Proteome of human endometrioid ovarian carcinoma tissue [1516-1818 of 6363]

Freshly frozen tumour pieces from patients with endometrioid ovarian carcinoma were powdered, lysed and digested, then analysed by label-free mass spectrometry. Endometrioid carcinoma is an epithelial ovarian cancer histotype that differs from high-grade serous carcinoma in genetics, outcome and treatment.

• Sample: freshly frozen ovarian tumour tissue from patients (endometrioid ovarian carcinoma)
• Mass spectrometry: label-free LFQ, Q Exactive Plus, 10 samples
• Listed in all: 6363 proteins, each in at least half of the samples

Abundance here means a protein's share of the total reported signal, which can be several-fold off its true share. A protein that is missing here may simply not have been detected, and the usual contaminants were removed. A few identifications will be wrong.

• COL5A1 (Collagen alpha-1(V) chain); 79 ppm
• RBBP9 (Serine hydrolase RBBP9); 79 ppm
• UFM1 (Ubiquitin-fold modifier 1); 79 ppm
• ARPC5L (Actin-related protein 2/3 complex subunit 5-like protein); 79 ppm
• CDK5RAP3 (CDK5 regulatory subunit-associated protein 3); 79 ppm
• SORBS2 (Sorbin and SH3 domain-containing protein 2); 79 ppm
• APPL1 (DCC-interacting protein 13-alpha); 79 ppm
• SCCPDH (Saccharopine dehydrogenase-like oxidoreductase); 79 ppm
• SF3A2 (Splicing factor 3A subunit 2); 79 ppm
• C2 (Complement C2); 78 ppm
• CNBP (CCHC-type zinc finger nucleic acid binding protein); 78 ppm
• IDH3A (Isocitrate dehydrogenase [NAD] subunit alpha, mitochondrial); 78 ppm
• IGHA2 (Immunoglobulin heavy constant alpha 2); 78 ppm
• GLUL (Glutamine synthetase); 78 ppm
• NCLN (BOS complex subunit NCLN); 78 ppm
• CUL4A (Cullin-4A); 78 ppm
• NUDT21 (Cleavage and polyadenylation specificity factor subunit 5); 78 ppm
• ACAA2 (3-ketoacyl-CoA thiolase, mitochondrial); 78 ppm
• C1QC (Complement C1q subcomponent subunit C); 78 ppm
• CMAS (N-acylneuraminate cytidylyltransferase); 78 ppm
• MTA2 (Metastasis-associated protein MTA2); 78 ppm
• ZC3HAV1 (Zinc finger CCCH-type antiviral protein 1); 77 ppm
• DBT (Lipoamide acyltransferase component of branched-chain alpha-keto acid dehydrogenase complex, mitochondrial); 77 ppm
• ARL3 (ADP-ribosylation factor-like protein 3); 77 ppm
• PTPN11 (Tyrosine-protein phosphatase non-receptor type 11); 77 ppm
• PGLYRP2 (N-acetylmuramoyl-L-alanine amidase); 77 ppm
• ARL1 (ADP-ribosylation factor-like protein 1); 77 ppm
• EFHD2 (EF-hand domain-containing protein D2); 77 ppm
• SEPTIN8 (Septin-8); 77 ppm
• EFHC2 (EF-hand domain-containing family member C2); 77 ppm
• STAT2 (Signal transducer and activator of transcription 2); 76 ppm
• IL4I1 (L-amino-acid oxidase); 76 ppm
• CCAR1 (Cell division cycle and apoptosis regulator protein 1); 76 ppm
• DCPS (m7GpppX diphosphatase); 76 ppm
• UBAP2L (Ubiquitin-associated protein 2-like); 76 ppm
• SKIC8 (Superkiller complex protein 8); 76 ppm
• ISG15 (Ubiquitin-like protein ISG15); 76 ppm
• UQCRB (Cytochrome b-c1 complex subunit 7); 76 ppm
• CAB39 (Calcium-binding protein 39); 76 ppm
• ATP6V1E1 (V-type proton ATPase subunit E 1); 76 ppm
• IDH3B (Isocitrate dehydrogenase [NAD] subunit beta, mitochondrial); 76 ppm
• COPS5 (COP9 signalosome complex subunit 5); 76 ppm
• ACOX1 (Peroxisomal acyl-coenzyme A oxidase 1); 76 ppm
• CORO7 (Coronin-7); 75 ppm
• PCOLCE (Procollagen C-endopeptidase enhancer 1); 75 ppm
• PFAS (Phosphoribosylformylglycinamidine synthase); 75 ppm
• SLC4A1 (Band 3 anion transport protein); 75 ppm
• TIAL1 (Nucleolysin TIAR); 75 ppm
• ARFIP1 (Arfaptin-1); 75 ppm
• CBR3 (Carbonyl reductase [NADPH] 3); 75 ppm
• FUBP3 (Far upstream element-binding protein 3); 75 ppm
• OLFML3 (Olfactomedin-like protein 3); 75 ppm
• ECM1 (Extracellular matrix protein 1); 75 ppm
• ACOT9 (Acyl-coenzyme A thioesterase 9, mitochondrial); 74 ppm
• QDPR (Dihydropteridine reductase); 74 ppm
• TAP1 (Antigen peptide transporter 1); 74 ppm
• NDUFA5 (NADH dehydrogenase [ubiquinone] 1 alpha subcomplex subunit 5); 74 ppm
• ECPAS (Proteasome adapter and scaffold protein ECM29); 74 ppm
• GPX3 (Glutathione peroxidase 3); 74 ppm
• ATP13A1 (Endoplasmic reticulum transmembrane helix translocase); 74 ppm
• HSD17B11 (Estradiol 17-beta-dehydrogenase 11); 74 ppm
• STXBP2 (Syntaxin-binding protein 2); 74 ppm
• SRP72 (Signal recognition particle subunit SRP72); 74 ppm
• CTBP1 (C-terminal-binding protein 1); 74 ppm
• BAX (Apoptosis regulator BAX); 74 ppm
• EIF3G (Eukaryotic translation initiation factor 3 subunit G); 74 ppm
• SLK (STE20-like serine/threonine-protein kinase); 74 ppm
• PRRC2C (Protein PRRC2C); 74 ppm
• IGFBP7 (Insulin-like growth factor-binding protein 7); 74 ppm
• FAM3C (Protein FAM3C); 74 ppm
• COPS6 (COP9 signalosome complex subunit 6); 74 ppm
• NCALD (Neurocalcin-delta); 74 ppm
• MPI (Mannose-6-phosphate isomerase); 74 ppm
• PYM1 (Partner of Y14 and mago); 74 ppm
• CUL4B (Cullin-4B); 73 ppm
• MCCC1 (Methylcrotonoyl-CoA carboxylase subunit alpha, mitochondrial); 73 ppm
• TSNAX (Translin-associated protein X); 73 ppm
• IDE (Insulin-degrading enzyme); 73 ppm
• SEC23IP (SEC23-interacting protein); 73 ppm
• LSP1 (Lymphocyte-specific protein 1); 73 ppm
• RPA3 (Replication protein A 14 kDa subunit); 73 ppm
• LAMP2 (Lysosome-associated membrane glycoprotein 2); 73 ppm
• RPRD1B (Regulation of nuclear pre-mRNA domain-containing protein 1B); 73 ppm
• HMGCL (Hydroxymethylglutaryl-CoA lyase, mitochondrial); 73 ppm
• MIA3 (Transport and Golgi organization protein 1 homolog); 73 ppm
• UBE2K (Ubiquitin-conjugating enzyme E2 K); 73 ppm
• ATP5MJ (ATP synthase F(0) complex subunit j, mitochondrial); 72 ppm
• SRRM1 (Serine/arginine repetitive matrix protein 1); 72 ppm
• EIF2AK2 (Interferon-induced, double-stranded RNA-activated protein kinase); 72 ppm
• NDRG2 (Protein NDRG2); 72 ppm
• SH3GLB2 (Endophilin-B2); 72 ppm
• FUCA1 (Tissue alpha-L-fucosidase); 72 ppm
• MBOAT7 (Membrane-bound acylglycerophosphatidylinositol O-acyltransferase MBOAT7); 72 ppm
• BCAT2 (Branched-chain-amino-acid aminotransferase, mitochondrial); 72 ppm
• SFXN3 (Sideroflexin-3); 72 ppm
• SLC25A35 (Solute carrier family 25 member 35); 72 ppm
• EIF4E (Eukaryotic translation initiation factor 4E); 72 ppm
• IPO4 (Importin-4); 72 ppm
• PARP4 (Protein mono-ADP-ribosyltransferase PARP4); 72 ppm
• LAMA2 (Laminin subunit alpha-2); 72 ppm
• DNAJA2 (DnaJ homolog subfamily A member 2); 72 ppm
• ESYT2 (Extended synaptotagmin-2); 72 ppm
• SCFD1 (Sec1 family domain-containing protein 1); 71 ppm
• IGHV3-7/IGHV3-48/IGHV3-11 (Immunoglobulin heavy variable 3-7); 71 ppm
• MYO1B (Unconventional myosin-Ib); 71 ppm
• POLR2B (DNA-directed RNA polymerase II subunit RPB2); 71 ppm
• GAR1 (H/ACA ribonucleoprotein complex subunit 1); 71 ppm
• NOP2 (28S rRNA (cytosine(4447)-C(5))-methyltransferase); 71 ppm
• NT5C2 (Cytosolic purine 5'-nucleotidase); 71 ppm
• GMPPA (Mannose-1-phosphate guanylyltransferase regulatory subunit alpha); 71 ppm
• SMCHD1 (Structural maintenance of chromosomes flexible hinge domain-containing protein 1); 71 ppm
• OAS3 (2'-5'-oligoadenylate synthase 3); 71 ppm
• NPTN (Neuroplastin); 71 ppm
• ACAT2 (Acetyl-CoA acetyltransferase, cytosolic); 71 ppm
• MECP2 (Methyl-CpG-binding protein 2); 71 ppm
• SACM1L (Phosphatidylinositol-3-phosphatase SAC1); 70 ppm
• NIPSNAP2 (Protein NipSnap homolog 2); 70 ppm
• SPARC (SPARC); 70 ppm
• LPCAT3 (Lysophospholipid acyltransferase 5); 70 ppm
• SEC61B (Protein transport protein Sec61 subunit beta); 70 ppm
• PXDN (Peroxidasin homolog); 70 ppm
• DIS3 (Exosome complex exonuclease RRP44); 70 ppm
• SRP54 (Signal recognition particle subunit SRP54); 70 ppm
• PSME3 (Proteasome activator complex subunit 3); 70 ppm
• THBS2 (Thrombospondin-2); 70 ppm
• FAM162A (Protein FAM162A); 70 ppm
• THY1 (Thy-1 membrane glycoprotein); 70 ppm
• PRPF31 (U4/U6 small nuclear ribonucleoprotein Prp31); 70 ppm
• SEPHS1 (Selenide, water dikinase 1); 70 ppm
• RHOG (Rho-related GTP-binding protein RhoG); 69 ppm
• PKP4 (Plakophilin-4); 69 ppm
• PRTN3 (Myeloblastin); 69 ppm
• NDUFA8 (NADH dehydrogenase [ubiquinone] 1 alpha subcomplex subunit 8); 69 ppm
• BZW2 (eIF5-mimic protein 1); 69 ppm
• CD14 (Monocyte differentiation antigen CD14); 69 ppm
• PSIP1 (PC4 and SFRS1-interacting protein); 69 ppm
• GNAI3 (Guanine nucleotide-binding protein G(i) subunit alpha-3); 69 ppm
• AIMP2 (Aminoacyl tRNA synthase complex-interacting multifunctional protein 2); 69 ppm
• SIAE (Sialate O-acetylesterase); 69 ppm
• ILVBL (2-hydroxyacyl-CoA lyase 2); 68 ppm
• FAH (Fumarylacetoacetase); 68 ppm
• CSNK2B (Casein kinase II subunit beta); 68 ppm
• RBP4 (Retinol-binding protein 4); 68 ppm
• BRIX1 (Ribosome biogenesis protein BRX1 homolog); 68 ppm
• MAP1S (Microtubule-associated protein 1S); 68 ppm
• MEX3D/MEX3A/MEX3B/… (RNA-binding protein MEX3D); 68 ppm
• ISOC2 (Isochorismatase domain-containing protein 2); 68 ppm
• GALNT2 (Polypeptide N-acetylgalactosaminyltransferase 2); 68 ppm
• YBX3 (Y-box-binding protein 3); 68 ppm
• ITPA (Inosine triphosphate pyrophosphatase); 67 ppm
• SCGB2A1 (Mammaglobin-B); 67 ppm
• ZMPSTE24 (CAAX prenyl protease 1 homolog); 67 ppm
• PURA (Transcriptional activator protein Pur-alpha); 67 ppm
• NTPCR (Cancer-related nucleoside-triphosphatase); 67 ppm
• HACD3 (Very-long-chain (3R)-3-hydroxyacyl-CoA dehydratase 3); 67 ppm
• ACSL3 (Fatty acid CoA ligase Acsl3); 67 ppm
• SHTN1 (Shootin-1); 67 ppm
• FHL1 (Four and a half LIM domains protein 1); 67 ppm
• OSTF1 (Osteoclast-stimulating factor 1); 67 ppm
• HNMT (Histamine N-methyltransferase); 67 ppm
• CASK (Peripheral plasma membrane protein CASK); 67 ppm
• COL5A2 (Collagen alpha-2(V) chain); 67 ppm
• IGKV3-11/IGKV3D-11 (Immunoglobulin kappa variable 3-11); 67 ppm
• COLGALT1 (Procollagen galactosyltransferase 1); 67 ppm
• PTGFRN (Prostaglandin F2 receptor negative regulator); 67 ppm
• MESD (LRP chaperone MESD); 67 ppm
• HDAC2 (Histone deacetylase 2); 67 ppm
• SNAP23 (Synaptosomal-associated protein 23); 67 ppm
• CSK (Tyrosine-protein kinase CSK); 67 ppm
• TMED4 (Transmembrane emp24 domain-containing protein 4); 67 ppm
• HLA-B (HLA class I histocompatibility antigen, B alpha chain); 66 ppm
• GDA (Guanine deaminase); 66 ppm
• SERPINB9 (Serpin B9); 66 ppm
• MYBBP1A (Myb-binding protein 1A); 66 ppm
• DGLUCY (D-glutamate cyclase, mitochondrial); 66 ppm
• SFXN1 (Sideroflexin-1); 66 ppm
• CTSS (Cathepsin S); 66 ppm
• PSMD9 (26S proteasome non-ATPase regulatory subunit 9); 66 ppm
• MTOR (Serine/threonine-protein kinase mTOR); 66 ppm
• SUGT1 (Protein SGT1 homolog); 66 ppm
• RBM3 (RNA-binding protein 3); 66 ppm
• RALA (Ras-related protein Ral-A); 66 ppm
• UMPS (Uridine 5'-monophosphate synthase); 66 ppm
• C1S (Complement C1s subcomponent); 66 ppm
• ACSS3 (Acyl-CoA synthetase short-chain family member 3, mitochondrial); 65 ppm
• ENAH (Protein enabled homolog); 65 ppm
• ADSL (Adenylosuccinate lyase); 65 ppm
• SPINT1 (Kunitz-type protease inhibitor 1); 65 ppm
• PABPC4 (Polyadenylate-binding protein 4); 65 ppm
• GALNT7 (N-acetylgalactosaminyltransferase 7); 65 ppm
• MYO3B (Myosin-IIIb); 65 ppm
• AGPS (Alkyldihydroxyacetonephosphate synthase, peroxisomal); 65 ppm
• SYPL1 (Synaptophysin-like protein 1); 65 ppm
• MGST1 (Microsomal glutathione S-transferase 1); 64 ppm
• NUP98 (Nuclear pore complex protein Nup98-Nup96); 64 ppm
• DDX19A (ATP-dependent RNA helicase DDX19A); 64 ppm
• ABCD3 (ATP-binding cassette sub-family D member 3); 64 ppm
• TM9SF4 (Transmembrane 9 superfamily member 4); 64 ppm
• NDUFS3 (NADH dehydrogenase [ubiquinone] iron-sulfur protein 3, mitochondrial); 64 ppm
• CZIB (CXXC motif containing zinc binding protein); 64 ppm
• F11R (Junctional adhesion molecule A); 64 ppm
• ADPRS (ADP-ribosylhydrolase ARH3); 64 ppm
• RBM8A (RNA-binding protein 8A); 64 ppm
• PPP1R1B (Protein phosphatase 1 regulatory subunit 1B); 64 ppm
• CADM1 (Cell adhesion molecule 1); 64 ppm
• PON2 (Serum paraoxonase/arylesterase 2); 64 ppm
• CPT1A (Carnitine O-palmitoyltransferase 1, liver isoform); 64 ppm
• MYDGF (Myeloid-derived growth factor); 64 ppm
• PDS5B (Sister chromatid cohesion protein PDS5 homolog B); 63 ppm
• MAGT1 (Dolichyl-diphosphooligosaccharide--protein glycosyltransferase subunit MAGT1); 63 ppm
• TMEM205 (Transmembrane protein 205); 63 ppm
• DPM1 (Dolichol-phosphate mannosyltransferase subunit 1); 63 ppm
• EMC1 (ER membrane protein complex subunit 1); 63 ppm
• ELOC (Elongin-C); 63 ppm
• SH3GLB1 (Endophilin-B1); 63 ppm
• HLA-DPA1 (HLA class II histocompatibility antigen, DP alpha 1 chain); 63 ppm
• BDH2 (Dehydrogenase/reductase SDR family member 6); 63 ppm
• GMFB (Glia maturation factor beta); 63 ppm
• UBE2M (NEDD8-conjugating enzyme Ubc12); 63 ppm
• LSM8 (U6 snRNA-associated Sm-like protein LSm8); 63 ppm
• TLN2 (Talin-2); 63 ppm
• PCNP (PEST proteolytic signal-containing nuclear protein); 62 ppm
• U2SURP (U2 snRNP-associated SURP motif-containing protein); 62 ppm
• HGS (Hepatocyte growth factor-regulated tyrosine kinase substrate); 62 ppm
• SHMT1 (Serine hydroxymethyltransferase, cytosolic); 62 ppm
• DNAJB1 (DnaJ homolog subfamily B member 1); 62 ppm
• PPFIBP1 (Liprin-beta-1); 62 ppm
• PTRHD1 (Putative peptidyl-tRNA hydrolase PTRHD1); 62 ppm
• LSM4 (U6 snRNA-associated Sm-like protein LSm4); 62 ppm
• CDV3 (Protein CDV3 homolog); 62 ppm
• PEA15 (Astrocytic phosphoprotein PEA-15); 62 ppm
• SNX9 (Sorting nexin-9); 62 ppm
• ARFGAP3 (ADP-ribosylation factor GTPase-activating protein 3); 62 ppm
• MCM3 (DNA replication licensing factor MCM3); 62 ppm
• POLA1 (DNA polymerase alpha catalytic subunit); 62 ppm
• COASY (Bifunctional coenzyme A synthase); 62 ppm
• LSM6 (U6 snRNA-associated Sm-like protein LSm6); 62 ppm
• TIMM44 (Mitochondrial import inner membrane translocase subunit TIM44); 62 ppm
• TPD52L1 (Tumor protein D53); 62 ppm
• SLC25A4 (ADP/ATP translocase 1); 61 ppm
• C8G (Complement component C8 gamma chain); 61 ppm
• OAT (Ornithine aminotransferase, mitochondrial); 61 ppm
• GNA13 (Guanine nucleotide-binding protein subunit alpha-13); 61 ppm
• RAB35 (Ras-related protein Rab-35); 61 ppm
• YARS2 (Tyrosine--tRNA ligase, mitochondrial); 61 ppm
• ATAD3A (ATPase family AAA domain-containing protein 3A); 61 ppm
• PGRMC2 (Membrane-associated progesterone receptor component 2); 61 ppm
• COPG2 (Coatomer subunit gamma-2); 61 ppm
• METAP2 (Methionine aminopeptidase 2); 61 ppm
• CTPS2 (CTP synthase 2); 61 ppm
• CTSA (Lysosomal protective protein); 61 ppm
• YLPM1 (YLP motif-containing protein 1); 61 ppm
• VPS8 (Vacuolar protein sorting-associated protein 8 homolog); 61 ppm
• UQCR10 (Cytochrome b-c1 complex subunit 9); 60 ppm
• TAPBP (Tapasin); 60 ppm
• SNX12 (Sorting nexin-12); 60 ppm
• CD55 (Complement decay-accelerating factor); 60 ppm
• TMEM33 (Transmembrane protein 33); 60 ppm
• AGK (Acylglycerol kinase, mitochondrial); 60 ppm
• FKBP15 (FK506-binding protein 15); 60 ppm
• ATP6V1C1 (V-type proton ATPase subunit C 1); 60 ppm
• TSTD1 (Thiosulfate:glutathione sulfurtransferase); 60 ppm
• EIF3J (Eukaryotic translation initiation factor 3 subunit J); 60 ppm
• SCRN1 (Secernin-1); 60 ppm
• LMO7 (LIM domain only protein 7); 60 ppm
• UACA (Uveal autoantigen with coiled-coil domains and ankyrin repeats); 60 ppm
• EXOC4 (Exocyst complex component 4); 60 ppm
• GUK1 (Guanylate kinase); 60 ppm
• IGKV1-5 (Immunoglobulin kappa variable 1-5); 60 ppm
• HM13 (Signal peptide peptidase); 60 ppm
• SPTBN2 (Spectrin beta chain, non-erythrocytic 2); 60 ppm
• KPNA6/KPNA5 (Importin subunit alpha-7); 60 ppm
• DBI (Acyl-CoA-binding protein); 59 ppm
• COPS8 (COP9 signalosome complex subunit 8); 59 ppm
• ALAD (Delta-aminolevulinic acid dehydratase); 59 ppm
• ROCK2 (Rho-associated protein kinase 2); 59 ppm
• TAF15 (TATA-binding protein-associated factor 2N); 59 ppm
• GM2A (Ganglioside GM2 activator); 59 ppm
• EFEMP2 (EGF-containing fibulin-like extracellular matrix protein 2); 59 ppm
• SCPEP1 (Retinoid-inducible serine carboxypeptidase); 59 ppm
• EIF5 (Eukaryotic translation initiation factor 5); 59 ppm
• AAAS (Aladin); 59 ppm
• EDC4 (Enhancer of mRNA-decapping protein 4); 59 ppm
• FAM114A1 (Protein NOXP20); 59 ppm
• DPT (Dermatopontin); 59 ppm
• HEBP1 (Heme-binding protein 1); 59 ppm
• RIGI (Antiviral innate immune response receptor RIG-I); 59 ppm
• ITGAM (Integrin alpha-M); 58 ppm
• EPS8L2 (Epidermal growth factor receptor kinase substrate 8-like protein 2); 58 ppm
• TRMT11 (tRNA (guanine(10)-N(2))-methyltransferase TRMT11); 58 ppm
• PAIP1 (Polyadenylate-binding protein-interacting protein 1); 58 ppm
• VAMP8 (Vesicle-associated membrane protein 8); 58 ppm
• MAP2K1 (Dual specificity mitogen-activated protein kinase kinase 1); 58 ppm
• IGHV3-72 (Immunoglobulin heavy variable 3-72); 58 ppm
• NUP133 (Nuclear pore complex protein Nup133); 58 ppm
• CRK (Adapter molecule crk); 58 ppm
• UCHL1 (Ubiquitin carboxyl-terminal hydrolase isozyme L1); 58 ppm
• C1QB (Complement C1q subcomponent subunit B); 58 ppm
• MTX2 (Metaxin-2); 58 ppm
• ANKFY1 (Rabankyrin-5); 58 ppm
• GCA (Grancalcin); 58 ppm
• F9 (Coagulation factor IX); 58 ppm
• OAS2 (2'-5'-oligoadenylate synthase 2); 57 ppm